## Mus musculus Mitochondrial coenzyme A transporter SLC25A42 (Slc25a42)

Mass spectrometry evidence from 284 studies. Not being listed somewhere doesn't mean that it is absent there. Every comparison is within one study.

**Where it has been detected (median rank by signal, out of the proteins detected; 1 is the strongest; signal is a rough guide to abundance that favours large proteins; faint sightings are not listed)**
kidney tubules [no. 640 of 6100 (2 studies, 520 to 760)]
brown adipose tissue [no. 520 of 3800 (12 studies, middle half 330 to 650)]
adipose tissue [no. 710 of 6500 (1 study)]
left ventricle [no. 1000 of 4800 (5 studies, 460 to 1500)]
heart [no. 880 of 3500 (34 studies, middle half 730 to 1100)]
cardiomyocytes [no. 650 of 1800 (3 studies, 540 to 1100)]
right ventricle [no. 1100 of 4900 (3 studies, 520 to 1100)]
skeletal muscle fibers [no. 670 of 1800 (1 study)]
dentate gyrus [no. 1100 of 4700 (1 study)]
heart infarct border zone [no. 970 of 2900 (1 study)]
kidney [no. 1300 of 5100 (24 studies, middle half 960 to 1800)]
heart left ventricle [no. 1000 of 3200 (6 studies, 400 to 1400)]
cortical thymic epithelial cells [no. 990 of 2900 (1 study)]
soleus muscle [no. 1300 of 4800 (5 studies, 1100 to 2600)]
stomach [no. 1600 of 7400 (2 studies, 830 to 2500)]
left atrium [no. 1500 of 5300 (2 studies, 870 to 2100)]
right atrium [no. 1600 of 5500 (2 studies, 920 to 2200)]
quadriceps muscle [no. 1400 of 4200 (2 studies)]
kidney cortex [no. 880 of 1700 (1 study)]
liver [no. 1600 of 5100 (79 studies, middle half 1300 to 2100)]
hepatocytes [no. 1700 of 4900 (4 studies, 620 to 2200)]
gastrocnemius muscle [no. 1500 of 3800 (4 studies, 1300 to 2200)]
glomerulus [no. 1900 of 6200 (2 studies, 1400 to 2400)]
triceps brachii muscle [no. 1100 of 2000 (1 study)]
ovary [no. 2300 of 7900 (1 study)]
skeletal muscle [no. 1700 of 3700 (6 studies, 1100 to 2900)]
spinal cord stem cell cultures [no. 2500 of 7700 (1 study)]
subcutaneous adipose tissue [no. 2700 of 8700 (1 study)]
aortic root [no. 1400 of 2400 (1 study)]
primary hepatocytes [no. 2100 of 4900 (2 studies, 1100 to 3200)]
cortex [no. 2600 of 6700 (1 study)]
gonadal adipose tissue [no. 2500 of 6400 (1 study)]
muscle [no. 2000 of 3500 (1 study)]
brain endothelial cells [no. 2400 of 4900 (4 studies, 1800 to 2900)]
gastric epithelial cells [no. 2300 of 4400 (1 study)]
visceral adipose tissue [no. 3400 of 8700 (1 study)]
hippocampus [no. 2800 of 5800 (17 studies, middle half 2500 to 3600)]
thymus [no. 3200 of 7900 (2 studies, 2700 to 3800)]
lung [no. 3300 of 7900 (5 studies, 2500 to 6300)]
pancreatic islets [no. 3100 of 7200 (4 studies, 2100 to 3600)]
brain [no. 2900 of 6000 (22 studies, middle half 2300 to 3600)]
muscle-tendon junction [no. 2200 of 3400 (1 study)]
thalamus [no. 3600 of 8800 (1 study)]
liver-recruited macrophages [no. 2600 of 4600 (1 study)]
striatum [no. 3300 of 7200 (4 studies, 3000 to 4700)]
corpus callosum [no. 2800 of 5100 (2 studies, 2600 to 3000)]
large intestine [no. 3300 of 7300 (1 study)]
aorta [no. 2700 of 4200 (2 studies, 2200 to 3100)]
cerebral cortex [no. 3200 of 5800 (6 studies, 2500 to 4700)]
cerebellum [no. 3400 of 6700 (4 studies, 3100 to 4000)]
hypothalamus [no. 3300 of 6200 (2 studies, 3100 to 3500)]
diaphragm [no. 3400 of 6100 (1 study)]
glomeruli [no. 4300 of 9700 (1 study)]
hippocampal graft (Homo sapiens with Mus musculus) [no. 3800 of 7600 (1 study)]
naive CD4+ T cells [no. 2900 of 4500 (1 study)]
thoracic aorta [no. 4000 of 7900 (1 study)]
mini-oocytes [no. 3600 of 6000 (1 study)]
epididymal white adipose tissue [no. 3600 of 6100 (2 studies, 3000 to 4200)]
subcutaneous white adipose tissue [no. 4000 of 7100 (2 studies, 2700 to 5300)]
prefrontal cortex [no. 3800 of 6300 (2 studies, 3700 to 3900)]
spleen [no. 4500 of 8600 (3 studies, 4400 to 6100)]
hippocampal neurons [no. 4400 of 7300 (2 studies, 4100 to 4700)]
pancreas [no. 4500 of 7400 (2 studies, 4400 to 4700)]
forebrain [no. 4700 of 7600 (1 study)]
embryonic fibroblasts [no. 5100 of 8800 (1 study)]
cortical neurons [no. 5000 of 8600 (1 study)]
testis [no. 5100 of 8400 (1 study)]
kidney glomerulus [no. 5500 of 8800 (1 study)]
retina [no. 5100 of 7300 (1 study)]
primary neurons [no. 6100 of 9200 (1 study)]

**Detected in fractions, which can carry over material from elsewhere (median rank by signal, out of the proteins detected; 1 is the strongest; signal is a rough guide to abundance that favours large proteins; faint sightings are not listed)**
heart, integral membranes [no. 160 of 1100 (1 study)]
heart, membranes [no. 360 of 3800 (2 studies, 320 to 400)]
kidney, integral membranes [no. 260 of 1700 (1 study)]
brown adipose tissue, mitochondria [no. 230 of 1100 (7 studies, 140 to 410)]
brown adipocytes, mitochondria [no. 410 of 3200 (1 study)]
heart, mitochondria [no. 280 of 1300 (5 studies, 170 to 380)]
brain, mitochondria [no. 400 of 1900 (1 study)]
kidney, mitochondria [no. 390 of 1600 (1 study)]
liver, mitochondria [no. 560 of 2000 (3 studies, 450 to 560)]
heart, decellularized extracellular matrix [no. 680 of 2600 (1 study)]
liver, membranes [no. 680 of 2400 (1 study)]
liver, cytoplasm [no. 1300 of 6600 (1 study)]
hippocampus, synaptosomes [no. 1700 of 8100 (1 study)]
heart left ventricle, soluble fraction [no. 1400 of 5500 (1 study)]
brain, membranes [no. 1300 of 4600 (1 study)]
cerebral cortex, synaptosomes [no. 1900 of 8100 (1 study)]
striatum, synaptosomes [no. 2300 of 7800 (1 study)]

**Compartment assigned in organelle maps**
mitochondrion [liver]

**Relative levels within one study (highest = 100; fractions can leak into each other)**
brown adipose tissue mitochondria 100, kidney mitochondria 41, heart mitochondria 38, liver mitochondria 20
right ventricle 100, left ventricle 58, left atrium 27, right atrium 24
kidney 100, liver 98, brain 43
kidney 100
kidney 100, liver 76, brain 32
heart 100, kidney 58, brain 31, skeletal muscle 28, down to spleen 9

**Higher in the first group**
voluntary wheel running vs sedentary, male mice at ZT4 — biceps femoris muscle of young mice — 1.6× (n=3)
voluntary wheel running vs sedentary, male mice at ZT16 — biceps femoris muscle of young mice — 1.6× (n=3)
4 weeks vs 1 week of age — brain of C57BL/6J mice — 4.8× (n=9)
high-fat diet vs normal chow diet — interscapular brown adipose tissue of mice — 1.7× (n=4)
12 weeks high-fat diet vs chow diet, in wild type — brown adipose tissue of mice — 3× (n=4)
CD3/CD28 activation for 48 h vs non-stimulated, empty vector — primary CD4+ T cells from mice transduced with an empty vector — 1.8× (n=4)
CYLD-deficient vs wild-type, day 3 of reprogramming — mouse embryonic fibroblasts and early iPSC colonies during reprogramming with Yamanaka factors — 2× (n=3)
CYLD-deficient vs wild-type, day 4 of reprogramming — mouse embryonic fibroblasts and early iPSC colonies during reprogramming with Yamanaka factors — 1.7× (n=3)
day 3 vs day 0 of reprogramming, CYLD-deficient — mouse embryonic fibroblasts and early iPSC colonies during reprogramming with Yamanaka factors — 1.6× (n=3)
COX10 knockout vs wild type — gastrocnemius muscle of adult male mice — 1.8× (n=3)
4 weeks vs 1 week of age — kidney of C57BL/6J mice — 3.8× (n=10)
NPLC0393 vs no NPLC0393, both with CCl4 — liver of male C57BL/6 mice — 1.6× (n=3)
IMT vs vehicle, both on a high-fat diet — liver tissue of adult male C57BL/6N mice on a high-fat diet — 1.6× (n=3)
IMT vs vehicle, both on a high-fat diet — ultrapure mitochondria isolated from liver of adult male C57BL/6N mice on a high-fat diet — 1.6× (n=3)
lanifibranor (30 mg/kg, 21 days) vs vehicle — liver of female Lal-/- (lysosomal acid lipase-deficient) mice — 2.3× (n=4)
p62 T352A knock-in vs p62 wild type, both with hepatocyte Atg7 knockout — cytoplasmic fraction of livers from 3-month-old C57BL/6 mice — 1.7×
4F mini-oocytes (day 21) vs in vivo fully grown oocytes — oocyte-like cells (mini-oocytes) induced in culture from mouse embryonic stem cells vs fully grown oocytes collected from ovaries of mice — 1.7× (n=3)
8F mini-oocytes (day 21) vs in vivo fully grown oocytes — oocyte-like cells (mini-oocytes) induced in culture from mouse embryonic stem cells vs fully grown oocytes collected from ovaries of mice — 2.2× (n=3)
24 h 2D culture of primary hepatocytes vs whole liver — primary hepatocytes isolated from liver of adult male C57BL/6NTac mice and 2D-cultured vs liver of adult male C57BL/6NTac mice — quantified only in Cultured 24 h (n=8)
zygotene vs leptotene spermatocytes — sorted male germ cells from mouse testis — 14× (n=3)
cold (5 °C) vs thermoneutral (30 °C), 3 weeks — subcutaneous white adipose tissue of male C57BL/6J mice — 6.1× (n=5)

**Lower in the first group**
activated vs naive — primary B cells from mouse lymph nodes — quantified only in Naive (n=3)
anti-CD40 (40 h) vs naive — B cells purified from lymph nodes of adult C57BL/6 mice — quantified only in naive (n=3)
anti-CD40 + IL-4 (40 h) vs naive — B cells purified from lymph nodes of adult C57BL/6 mice — 2.5× (n=3)
anti-IgM (40 h) vs naive — B cells purified from lymph nodes of adult C57BL/6 mice — quantified only in naive (n=3)
anti-IgM + anti-CD40 (40 h) vs naive — B cells purified from lymph nodes of adult C57BL/6 mice — quantified only in naive (n=3); this study has 2 more such comparisons
wild-type C. rodentium-attached cells (6 dpi) vs uninfected — EpCAM+ colonic epithelial cells sorted from distal colon of C57BL/6 mice — 3.1× (n=3)
CRM12 C. rodentium-attached cells (6 dpi) vs uninfected — EpCAM+ colonic epithelial cells sorted from distal colon of C57BL/6 mice — 2.5× (n=3)
Usp30 knockout vs wild type, both restimulated with anti-CD3 for 4.5 h — in vitro activated cytotoxic T lymphocytes from mouse, maintained in IL-2 — 2.5× (n=4)
Bud23 knockout (Mck-Cre) vs Cre-negative littermate control — hearts of 26-day-old Bud23 fl/fl mice — 4.5× (n=3)
Ssbp1 knockout vs control — ultrapure mitochondria isolated from hearts of 17-week-old mice — 1.5× (n=5)
heterozygous Chchd10 mutant knock-in vs wild type — heart tissue of mice — 2.6× (n=4)
Tfam knockout vs control — Percoll-purified mitochondria from hearts of mice — 1.6× (n=2)
Mterf4 knockout vs control — Percoll-purified mitochondria from hearts of mice — 1.9× (n=4)
Lrpprc knockout vs control — Percoll-purified mitochondria from hearts of mice — 2× (n=3)
Lrpprc knockout vs control at 7 weeks of age — Percoll-purified mitochondria from hearts of mice — 1.5× (n=4)
AAV wild-type Rbm20 vs PBS, in wild-type mice — hearts of mice — 1.6× (n=4)
Rbm20-R636Q homozygous (DCM) vs wild type, both given PBS — hearts of mice — 1.8× (n=4)
Rbm20 P635L knock-in vs wild type — NP-40 soluble fraction of left ventricles of 14-17 week old mice — 1.6× (n=6)
Rbm20 R636Q knock-in vs wild type — NP-40 soluble fraction of left ventricles of 14-17 week old mice — 1.9× (n=6)
wild-type Citrobacter rodentium infection vs uninfected — intestinal epithelial cells isolated from the colon of mice — 2.2× (n=2)
unilateral ureteral obstruction vs sham operation — kidney of adult mice — 31× (n=5)
DEN-induced tumor vs saline-treated liver — mitochondria isolated from liver of adult C3H/HeJ mice — 1.7× (n=8)
DEN-induced tumor vs nontumor tissue of DEN-treated mice — mitochondria isolated from liver of adult C3H/HeJ mice — 2× (n=9)
Apc/Smad4 intestinal cancer cachexia vs wild-type littermates, males — liver of C57BL/6N-background mice — 1.4× (n=2)
SEKI melanoma xenograft cachexia vs tumour-free controls, females — liver of BALB/c nude mice — 1.4× (n=2)
SEKI melanoma xenograft cachexia vs tumour-free controls, males — liver of BALB/c nude mice — 1.4× (n=2)
CCl4 vs olive oil control — liver of male C57BL/6 mice — 1.5× (n=3)
hepatocyte Tsc1 knockout with RagA GTP vs wild type — livers of adult female mice after 24 h fasting — 1.7× (n=4)
hepatocyte-specific Atg7 knockout vs control — cytoplasmic fraction of livers from 3-month-old C57BL/6 mice — 2.3×
hepatocyte Atg7 knockout with p62 S351A vs control — cytoplasmic fraction of livers from 3-month-old C57BL/6 mice — 1.8×
bleomycin vs saline, in Vcan heterozygous mice — lung tissue of mice — 1.7× (n=3)
Pkp2 conditional knockout vs control — right ventricle of mice — 2× (n=5)
early pachytene vs zygotene spermatocytes — sorted male germ cells from mouse testis — 1.8× (n=3)

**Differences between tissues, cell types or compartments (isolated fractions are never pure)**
brain capillary fraction vs whole brain lysate — Mus musculus — 2.8× higher (n=4)
cerebellum vs frontal cortex — Mus musculus — 1.9× lower (n=8)
cTECs vs mTECs — Mus musculus — 1.3× higher (n=3)
dorsal spinal cord vs dorsal root ganglia — Mus musculus — 2× higher (n=6)
heart vs brown adipose tissue — Mus musculus mitochondria — 2.4× lower (n=5)
heart vs skeletal muscle mitochondria, fed — Mus musculus mitochondria — 4.2× higher (n=5)
kidney vs liver — Mus musculus mitochondria — 2× higher (n=5)
kidney vs brain — Mus musculus — 2.3× higher (n=2)
kidney vs brain — Mus musculus — 3× higher (n=2)
left atrium vs left ventricle — heart tissue of mice — 2× lower (n=3)
liver vs heart — Mus musculus mitochondria — 1.6× lower (n=5)
lobule layer 8 vs lobule layer 1 — hepatocytes sorted by CD73 and E-cadherin from mouse liver — 1.7× lower (n=5)
liver vs brain — Mus musculus — 2.3× higher (n=2)
lung vs kidney — Mus musculus — quantified only in kidney (n=3)
lung vs liver — Mus musculus membranes — quantified only in Liver untreated (n=3)
lung vs liver, ZT7 — Mus musculus nuclear extract — 10× lower (n=3)
right atrium vs right ventricle — heart tissue of mice — 3.9× lower (n=3)